# Tubulin beta chain (TUB2), Saccharomyces cerevisiae

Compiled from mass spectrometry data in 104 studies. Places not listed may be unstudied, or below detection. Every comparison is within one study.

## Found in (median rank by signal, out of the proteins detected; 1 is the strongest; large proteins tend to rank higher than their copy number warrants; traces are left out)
- meiotic cells — rank 250 of 2600 (1 study)
- cultured cells — rank 320 of 2800 (94 studies, middle half 270 to 460)
- colonies — rank 350 of 2500 (1 study)

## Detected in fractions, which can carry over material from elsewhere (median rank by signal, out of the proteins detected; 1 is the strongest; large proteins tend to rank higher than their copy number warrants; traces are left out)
- cultured cells, ribosomes — rank 200 of 1900 (1 study)
- cultured cells, size-exclusion fraction 5 (high molecular weight) — rank 140 of 610 (1 study)
- cultured cells, soluble fraction — rank 300 of 2200 (4 studies, 270 to 560)
- cultured cells, size-exclusion fraction 6 (high molecular weight) — rank 160 of 580 (1 study)
- cultured cells, cytosol — rank 330 of 2600 (1 study)
- cultured cells, nucleus — rank 380 of 3400 (2 studies, 180 to 590)
- cultured cells, insoluble fraction — rank 380 of 3000 (2 studies, 310 to 450)
- cultured cells, heavy polysome fraction F5 — rank 200 of 680 (1 study)
- cultured cells, polysome fraction F4 — rank 240 of 810 (1 study)
- cultured cells, monosome fraction F1 — rank 290 of 1000 (1 study)
- cultured cells, polysome fraction F2 (disomes) — rank 280 of 920 (1 study)
- cultured cells, 24,000 g pellet — rank 950 of 3400 (1 study)

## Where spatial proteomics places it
- cytosol — yeast cells

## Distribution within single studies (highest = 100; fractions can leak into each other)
- fractions of cultured cells: whole 100, ER membranes, Rtn1 immunoisolation 44, carbonate-washed membranes 41, crude membranes 27
- fractions of cultured cells: 100 kDa filter retentate 100, 50 kDa filter retentate 21
- fractions of cultured cells: cytosol 100, 1,000 g pellet 25, 3,000 g pellet 22, 24,000 g pellet 21, down to 78,000 g pellet 10

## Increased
- 0.45 mM H2O2 (15 min) vs untreated, monosome fraction [sucrose gradient fractions of formaldehyde-crosslinked cytoplasmic extracts from Saccharomyces cerevisiae BY4741 cells]: 1.8× (n=4)
- 5 h vs 0 h in sporulation medium [diploid SK1 budding yeast cells]: 1.5× (n=3)
- 10 h vs 0 h in sporulation medium [diploid SK1 budding yeast cells]: 2.1× (n=3)

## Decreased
- tryptophan-lacking vs tryptophan-containing medium, both in hydroxyurea [ymr1∆ inp53∆ mutant Saccharomyces cerevisiae cells]: 1.5× (n=3)
- desiccated and rehydrated soluble fraction vs total lysate [clarified lysate of Saccharomyces cerevisiae BY4742 cells from log-phase culture]: 1.6× (n=3)

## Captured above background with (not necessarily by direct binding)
- wild-type uS5-FTP pull-down vs FTP alone [FTP affinity purifications from Saccharomyces cerevisiae cells]: 21× (n=4)

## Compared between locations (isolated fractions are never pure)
- pellet vs supernatant fraction, unstressed [high-speed sedimentation fractions of cross-linked lysate of Saccharomyces cerevisiae cells expressing Myc-tagged Tpk3]: 2.5× lower (n=3)
- Elo3-isolated ER membranes vs whole cell lysate [Saccharomyces cerevisiae cells expressing Elo3 bait grown in SCD complete medium]: 1.3× lower (n=3)